I79_009813 – Propionyl-CoA carboxylase alpha chain, mitochondrial in Cricetulus griseus [G3HGS2]

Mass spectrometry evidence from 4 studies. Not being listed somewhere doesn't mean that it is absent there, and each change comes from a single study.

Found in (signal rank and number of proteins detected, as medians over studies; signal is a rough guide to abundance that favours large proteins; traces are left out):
- CHO-K1GS cells — no. 590 of 4700 (1 study)
- CHO-K1 cells — no. 1500 of 4400 (3 studies, 780 to 2100)

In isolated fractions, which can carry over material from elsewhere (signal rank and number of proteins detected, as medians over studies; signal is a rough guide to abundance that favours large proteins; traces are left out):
- CHO cells, subcellular fractions pooled — no. 1100 of 4600 (1 study)